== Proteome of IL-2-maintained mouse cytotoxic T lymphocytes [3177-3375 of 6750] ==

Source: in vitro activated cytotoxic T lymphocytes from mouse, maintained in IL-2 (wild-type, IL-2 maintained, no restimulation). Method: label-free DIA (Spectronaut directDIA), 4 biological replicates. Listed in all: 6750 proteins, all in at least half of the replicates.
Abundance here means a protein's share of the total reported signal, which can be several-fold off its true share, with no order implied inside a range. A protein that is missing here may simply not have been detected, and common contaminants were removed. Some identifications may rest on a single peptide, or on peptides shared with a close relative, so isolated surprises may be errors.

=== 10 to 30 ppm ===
Arf-GAP with coiled-coil, ANK repeat and PH domain-containing protein 2 (Acap2) [Q6ZQK5]; Acyl-coenzyme A thioesterase 11 (Acot11) [Q8VHQ9]; Peroxisomal acyl-coenzyme A oxidase 3 (Acox3) [Q9EPL9]; Acylphosphatase-1 (Acyp1) [P56376]; Acireductone dioxygenase (Adi1) [Q99JT9]; Aldehyde dehydrogenase family 3 member A2 (Aldh3a2) [P47740]; Anillin (Anln) [Q8K298]; AP-2 complex subunit sigma (Ap2s1) [P62743]; MICOS complex subunit Mic26 (Apoo) [Q9DCZ4]; Rho GTPase-activating protein 25 (Arhgap25) [Q8BYW1]; Rho GTPase-activating protein 26 (Arhgap26) [Q6ZQ82]; Atlastin-2 (Atl2) [Q6PA06]; Methylglutaconyl-CoA hydratase, mitochondrial (Auh) [Q9JLZ3]; BAG family molecular chaperone regulator 1 (Bag1) [Q60739]; BAG family molecular chaperone regulator 5 (Bag5) [Q8CI32]; B-cell lymphoma/leukemia 10 (Bcl10) [Q9Z0H7]; Bromodomain PHD finger transcription factor (Bptf) [E9Q6A7]; Serine/threonine-protein kinase B-raf (Braf) [P28028]; Mitotic checkpoint serine/threonine-protein kinase BUB1 beta (Bub1b) [Q9Z1S0]; Calcium homeostasis modulator protein 2 (Calhm2) [Q8VEC4]; Cullin-associated NEDD8-dissociated protein 2 (Cand2) [Q6ZQ73]; Carnosine N-methyltransferase (Carnmt1) [Q80UY1]; Caspase-1 (Casp1) [P29452]; CD82 antigen (Cd82) [P40237]; Phosphatidate cytidylyltransferase 2 (Cds2) [Q99L43]; Centromere protein C (Cenpc) [P49452].
Centrin-2 (Cetn2) [Q9R1K9]; Cilia- and flagella-associated protein 20 (Cfap20) [Q8BTU1]; Cilia- and flagella-associated protein 44 (Cfap44) [E9Q5M6]; Charged multivesicular body protein 1a (Chmp1a) [Q921W0]; Charged multivesicular body protein 5 (Chmp5) [Q9D7S9]; Clathrin light chain B (Cltb) [Q6IRU5]; Centriolin (Cntrl) [A2AL36]; Conserved oligomeric Golgi complex subunit 2 (Cog2) [Q921L5]; COMM domain-containing protein 2 (Commd2) [Q8BXC6]; Ubiquinone biosynthesis monooxygenase COQ6, mitochondrial (Coq6) [Q8R1S0]; Protein CREG1 (Creg1) [O88668]; Casein kinase I isoform gamma-1 (Csnk1g1) [Q8BTH8]; Cystatin-F (Cst7) [O89098]; ATP-dependent RNA helicase DDX3Y (Ddx3y) [Q62095]; Desmin (Des) [P31001]; Deoxyhypusine synthase (Dhps) [Q3TXU5]; Endoribonuclease Dicer (Dicer1) [Q8R418]; DnaJ homolog subfamily C member 1 (Dnajc1) [Q61712]; Dynein light chain 2, cytoplasmic (Dynll2) [Q9D0M5]; Ethylmalonyl-CoA decarboxylase (Echdc1) [Q9D9V3]; Enoyl-CoA delta isomerase 2 (Eci2) [Q9WUR2]; Histone-lysine N-methyltransferase EHMT1 (Ehmt1) [Q5DW34]; Echinoderm microtubule-associated protein-like 3 (Eml3) [Q8VC03]; Protein enabled homolog (Enah) [Q03173]; Epithelial-stromal interaction protein 1 (Epsti1) [Q8VDI1]; Erbin (Erbin) [Q80TH2].
Exocyst complex component 5 (Exoc5) [Q3TPX4]; Exocyst complex component 8 (Exoc8) [Q6PGF7]; Fatty-acid amide hydrolase 1 (Faah) [O08914]; Acyl-CoA 6-desaturase (Fads2) [Q9Z0R9]; Fas apoptotic inhibitory molecule 1 (Faim) [Q9WUD8]; Protein FAM136A (Fam136a) [Q9CR98]; Protein FAM177A1 (Fam177a1) [Q8BR63]; Adrenodoxin, mitochondrial (Fdx1) [P46656]; FGFR1 oncogene partner 2 homolog (Fgfr1op2) [Q9CRA9]; Flotillin-2 (Flot2) [Q60634]; Protein farnesyltransferase/geranylgeranyltransferase type-1 subunit alpha (Fnta) [Q61239]; Growth hormone-inducible transmembrane protein (Ghitm) [Q91VC9]; ARF GTPase-activating protein GIT1 (Git1) [Q68FF6]; Golgi phosphoprotein 3 (Golph3) [Q9CRA5]; Golgi-associated PDZ and coiled-coil motif-containing protein (Gopc) [Q8BH60]; Gephyrin (Gphn) [Q8BUV3]; Glycogen synthase kinase-3 alpha (Gsk3a) [Q2NL51]; General transcription factor 3C polypeptide 5 (Gtf3c5) [Q8R2T8]; Histone H3.2 (H3c2) [P84228]; HAUS augmin-like complex subunit 5 (Haus5) [Q9D786]; Haloacid dehalogenase-like hydrolase domain-containing protein 2 (Hdhd2) [Q3UGR5]; E3 ubiquitin-protein ligase HECTD3 (Hectd3) [Q3U487]; Beta-hexosaminidase subunit alpha (Hexa) [P29416]; Hepatocyte growth factor-regulated tyrosine kinase substrate (Hgs) [Q99LI8]; NF-kappa-B essential modulator (Ikbkg) [O88522]; E3 ubiquitin-protein ligase Itchy (Itch) [Q8C863].
Protein Jade-3 (Jade3) [Q6IE82]; Lysosome-associated membrane glycoprotein 1 (Lamp1) [P11438]; Ragulator complex protein LAMTOR1 (Lamtor1) [Q9CQ22]; Ragulator complex protein LAMTOR2 (Lamtor2) [Q9JHS3]; LanC-like protein 2 (Lancl2) [Q9JJK2]; Lipase maturation factor 2 (Lmf2) [Q8C3X8]; Lipoma-preferred partner homolog (Lpp) [Q8BFW7]; Endoplasmic reticulum mannosyl-oligosaccharide 1,2-alpha-mannosidase (Man1b1) [A2AJ15]; 7SK snRNA methylphosphate capping enzyme (Mepce) [Q8K3A9]; tRNA (guanine-N(7)-)-methyltransferase (Mettl1) [Q9Z120]; eEF1A lysine and N-terminal methyltransferase (Mettl13) [Q91YR5]; Adenylyltransferase and sulfurtransferase MOCS3 (Mocs3) [A2BDX3]; Large ribosomal subunit protein uL13m (Mrpl13) [Q9D1P0]; Large ribosomal subunit protein uL15m (Mrpl15) [Q9CPR5]; Large ribosomal subunit protein uL18m (Mrpl18) [Q9CQL5]; Large ribosomal subunit protein bL19m (Mrpl19) [Q9D338]; Large ribosomal subunit protein uL22m (Mrpl22) [Q8BU88]; Large ribosomal subunit protein uL23m (Mrpl23) [O35972]; Large ribosomal subunit protein bL28m (Mrpl28) [Q9D1B9]; Large ribosomal subunit protein mL43 (Mrpl43) [Q99N89]; Large ribosomal subunit protein mL45 (Mrpl45) [Q9D0Q7]; Large ribosomal subunit protein uL29m (Mrpl47) [Q8K2Y7]; Large ribosomal subunit protein bL9m (Mrpl9) [Q99N94]; Small ribosomal subunit protein bS6m (Mrps6) [P58064]; Small ribosomal subunit protein uS7m (Mrps7) [Q80X85]; Myeloid differentiation primary response protein MyD88 (Myd88) [P22366].
Nuclear cap-binding protein subunit 2 (Ncbp2) [Q9CQ49]; NADH dehydrogenase [ubiquinone] 1 alpha subcomplex subunit 7 (Ndufa7) [Q9Z1P6]; NADH dehydrogenase [ubiquinone] 1 alpha subcomplex assembly factor 2 (Ndufaf2) [Q59J78]; NADH dehydrogenase [ubiquinone] 1 beta subcomplex subunit 4 (Ndufb4) [Q9CQC7]; NADH dehydrogenase [ubiquinone] 1 beta subcomplex subunit 5, mitochondrial (Ndufb5) [Q9CQH3]; NADH dehydrogenase [ubiquinone] 1 subunit C2 (Ndufc2) [Q9CQ54]; NADH dehydrogenase [ubiquinone] iron-sulfur protein 7, mitochondrial (Ndufs7) [Q9DC70]; Negative elongation factor E (Nelfe) [P19426]; NFU1 iron-sulfur cluster scaffold homolog, mitochondrial (Nfu1) [Q9QZ23]; NAD(P) transhydrogenase, mitochondrial (Nnt) [Q61941]; Ribosome biogenesis protein NOP53 (Nop53) [Q8BK35]; Nuclear respiratory factor 1 (Nrf1) [Q9WU00]; Kinetochore-associated protein NSL1 homolog (Nsl1) [Q8K305]; N-terminal Xaa-Pro-Lys N-methyltransferase 1 (Ntmt1) [Q8R2U4]; U8 snoRNA-decapping enzyme (Nudt16) [Q6P3D0]; Protein OS-9 (Os9) [Q8K2C7]; Oxysterol-binding protein-related protein 3 (Osbpl3) [Q9DBS9]; Prolyl 4-hydroxylase subunit alpha-2 (P4ha2) [Q60716]; Polyadenylate-binding protein-interacting protein 1 (Paip1) [Q8VE62]; Mitochondrial import inner membrane translocase subunit TIM16 (Pam16) [Q9CQV1]; Poly(ADP-ribose) glycohydrolase (Parg) [O88622]; Poly [ADP-ribose] polymerase 2 (Parp2) [O88554]; Protein PAT1 homolog 1 (Patl1) [Q3TC46]; PCNA-associated factor (Pclaf) [Q9CQX4]; 6-phosphofructo-2-kinase/fructose-2,6-biphosphatase 3 (Pfkfb3) [A0A0A6YY64]; Phosphorylated adapter RNA export protein (Phax) [Q9JJT9].
PHD finger protein 14 (Phf14) [Q9D4H9]; Perilipin-2 (Plin2) [P43883]; Polymerase delta-interacting protein 2 (Poldip2) [Q91VA6]; Ppfia1 protein (Ppfia1) [B2RXQ2]; Peptidyl-prolyl cis-trans isomerase-like 3 (Ppil3) [Q9D6L8]; Neurabin-2 (Ppp1r9b) [Q6R891]; Calcineurin subunit B type 1 (Ppp3r1) [Q63810]; PSME3-interacting protein (Psme3ip1) [Q91WE2]; Rab11 family-interacting protein 1 (Rab11fip1) [Q9D620]; Ras-related protein Rab-9A (Rab9a) [Q9R0M6]; Rab GTPase-binding effector protein 1 (Rabep1) [O35551]; Probable arginine--tRNA ligase, mitochondrial (Rars2) [Q3U186]; Ras GTPase-activating protein 2 (Rasa2) [P58069]; Retinoblastoma-associated protein (Rb1) [P13405]; RanBP-type and C3HC4-type zinc finger-containing protein 1 (Rbck1) [Q9WUB0]; RNA-binding protein 38 (Rbm38) [Q62176]; RNA-binding protein 5 (Rbm5) [Q91YE7]; RNA-binding protein 7 (Rbm7) [Q9CQT2]; Reticulocalbin-2 (Rcn2) [Q8BP92]; REST corepressor 1 (Rcor1) [Q8CFE3]; ATP-dependent DNA helicase Q1 (Recql) [Q9Z129]; Rho-related GTP-binding protein RhoF (Rhof) [Q8BYP3]; Reactive oxygen species modulator 1 (Romo1) [P60603]; Large ribosomal subunit protein uL3-like (Rpl3l) [E9PWZ3]; SAP30-binding protein (Sap30bp) [Q02614]; Store-operated calcium entry-associated regulatory factor (Saraf) [Q8R3Q0].
SR-related CTD-associated factor 11 (Scaf11) [E9PZM7]; Selenocysteine lyase (Scly) [Q9JLI6]; N-terminal kinase-like protein (Scyl1) [Q9EQC5]; Thioredoxin reductase-like selenoprotein T (Selenot) [P62342]; Histone-lysine N-methyltransferase SETD7 (Setd7) [Q8VHL1]; Endophilin-B2 (Sh3glb2) [Q8R3V5]; Signal-induced proliferation-associated 1-like protein 1 (Sipa1l1) [Q8C0T5]; NAD-dependent protein deacetylase sirtuin-2 (Sirt2) [Q8VDQ8]; Src kinase-associated phosphoprotein 1 (Skap1) [Q3UUV5]; Mitochondrial dicarboxylate carrier (Slc25a10) [Q9QZD8]; Schlafen family member 9 (Slfn9) [B1ARD6]; Small acidic protein (Smap) [Q9R0P4]; Kinetochore protein Spc24 (Spc24) [Q9D083]; Signal peptidase complex subunit 1 (Spcs1) [Q9D958]; Squalene monooxygenase (Sqle) [P52019]; StAR-related lipid transfer protein 5 (Stard5) [Q9EPQ7]; Serine/threonine-protein kinase 38 (Stk38) [Q91VJ4]; Syntaxin-8 (Stx8) [O88983]; Synaptojanin-1 (Synj1) [Q8CHC4]; Tubulin-specific chaperone C (Tbcc) [Q8VCN9]; V-type proton ATPase subunit a (Tcirg1) [Q9JHF5]; Tyrosyl-DNA phosphodiesterase 1 (Tdp1) [Q8BJ37]; Thymocyte nuclear protein 1 (Thyn1) [Q91YJ3]; Transmembrane protein 209 (Tmem209) [Q8BRG8]; Tropomodulin-2 (Tmod2) [Q9JKK7]; Tropomodulin-4 (Tmod4) [Q9JLH8].
TRAF3-interacting JNK-activating modulator (Traf3ip3) [Q8C0G2]; Tripartite motif-containing 5 (Trim5) [E9PV98]; Tetratricopeptide repeat protein 1 (Ttc1) [Q91Z38]; Tetratricopeptide repeat protein 4 (Ttc4) [Q8R3H9]; Transcription termination factor 2 (Ttf2) [Q5NC05]; Thioredoxin-interacting protein (Txnip) [Q8BG60]; Ubiquitin-associated domain-containing protein 2 (Ubac2) [Q8R1K1]; Ubiquitin-conjugating enzyme E2 J1 (Ube2j1) [Q9JJZ4]; Ubiquitin carboxyl-terminal hydrolase isozyme L1 (Uchl1) [Q9R0P9]; Vinculin (Vcl) [Q64727]; Serine/threonine-protein kinase VRK2 (Vrk2) [Q8BN21]; WASH complex subunit 4 (Washc4) [Q3UMB9]; WW domain-binding protein 2 (Wbp2) [P97765]; WD repeat-containing protein 48 (Wdr48) [Q8BH57]; Protein YIPF5 (Yipf5) [Q9EQQ2]; E3 ubiquitin-protein ligase ZNF598 (Znf598) [Q80YR4]; Outer kinetochore KNL1 complex subunit ZWINT (Zwint) [Q9CQU5].